MAP7D1 – MAP7 domain containing 1, Gallus gallus [F1NYV3]

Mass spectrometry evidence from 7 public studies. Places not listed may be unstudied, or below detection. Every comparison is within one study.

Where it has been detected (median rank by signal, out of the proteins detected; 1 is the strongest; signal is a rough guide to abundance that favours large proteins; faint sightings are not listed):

- brain — no. 1600 of 6300 (1 study)
- DT40 cells — no. 3000 of 6100 (1 study)
- chondrogenic micromass culture — no. 3000 of 5900 (1 study)
- bursa of Fabricius (Gallus gallus with Reticuloendotheliosis virus) — no. 3100 of 5600 (1 study)
- liver — no. 3000 of 5300 (1 study)

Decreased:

- day 15 vs day 1 of chondrogenic culture — chondrogenic micromass cultures from chicken embryonic limb bud chondroprogenitor cells — 2.3-fold (n=3)
- day 6 vs day 1 of chondrogenic culture — chondrogenic micromass cultures from chicken embryonic limb bud chondroprogenitor cells — 3.3-fold (n=3)

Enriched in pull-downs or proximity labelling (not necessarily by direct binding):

- anti-GFP pull-down of PCM1-GFP vs IgG control pull-down, in CEP152 knockout cells — pull-downs of centriolar satellites from sucrose gradient fractions of chicken CEP152 knockout DT40 cells expressing PCM1-GFP — quantified only in anti-GFP PCM1 (n=3)

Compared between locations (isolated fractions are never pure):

- migrasomes (trypsin) vs cell body — Gallus gallus embryo cells — 1.8-fold lower (n=2)

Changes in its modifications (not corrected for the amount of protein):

- S396 phosphorylation (F1NYV3): cold storage at 16 °C for 1 day vs fresh — chicken embryos (blastoderm) — 1.4-fold lower (n=3)
- S468+S475 phosphorylation (F1NYV3): cold storage at 16 °C for 1 day vs fresh — chicken embryos (blastoderm) — 1.7-fold lower (n=3)
- S468+S475 phosphorylation (F1NYV3): diapause (cold storage at 16 °C for about a week) vs fresh — chicken embryos (blastoderm) — 1.8-fold lower (n=3)
- S468+S475 phosphorylation (F1NYV3): 4 h incubation at 37.8 °C vs diapause — chicken embryos (blastoderm) — 1.4-fold higher (n=3)